**PA0148 (Adenine deaminase) in Pseudomonas aeruginosa**

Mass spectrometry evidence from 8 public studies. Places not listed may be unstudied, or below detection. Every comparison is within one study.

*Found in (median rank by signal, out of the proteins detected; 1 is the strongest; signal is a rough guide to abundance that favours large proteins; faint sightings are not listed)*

* cultured cells (Pseudomonas aeruginosa with Pseudomonas phage phiKZ) [no. 1100 of 3300 (1 study)]
* cultured cells [no. 1300 of 3100 (8 studies, middle half 1200 to 1400)]

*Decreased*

* piperacillin (4 h) vs untreated 4 h control — Pseudomonas aeruginosa clinical isolate LESB58 grown in cation-adjusted Mueller-Hinton broth — 1.6× (n=4)